# Metabolites identified in ileum of wild-type C57BL/6N mice

Ileum, the last part of the small intestine where most bile acids are reabsorbed, was dissected from wild-type littermates in a study of mice lacking the bile acid-conjugating enzyme BAAT. Animals were sampled at 3 or 8 weeks of age. Metabolites were identified by matching positive-mode LC-MS/MS fragment spectra to libraries.

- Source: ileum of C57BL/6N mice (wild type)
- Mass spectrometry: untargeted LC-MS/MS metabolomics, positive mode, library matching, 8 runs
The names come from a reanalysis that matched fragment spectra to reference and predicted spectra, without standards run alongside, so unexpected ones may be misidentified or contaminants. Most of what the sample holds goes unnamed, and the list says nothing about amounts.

N6-Succinyladenosine: seen in 8 of 8 runs; Pantothenic acid: seen in 8 of 8 runs; Tryptophan: seen in 8 of 8 runs; Cholic acid: seen in 7 of 8 runs; Glu-Tyr: seen in 7 of 8 runs; Riboflavin: seen in 7 of 8 runs; Spermidine: seen in 7 of 8 runs; Kynurenine: seen in 6 of 8 runs; Glycocholic acid: seen in 5 of 8 runs; N-Acetyltryptophan: seen in 4 of 8 runs; 3-Dehydrocholic acid: seen in 3 of 8 runs; Asp-Phe: seen in 3 of 8 runs; gamma-Glutamylmethionine: seen in 3 of 8 runs; Glycyl-phenylalanine: seen in 3 of 8 runs; Thr-Phe: seen in 3 of 8 runs; Met-Phe: seen in 2 of 8 runs.

Cholic, glycocholic and 3-dehydrocholic acids were matched alongside tryptophan and its metabolites kynurenine and N-acetyltryptophan.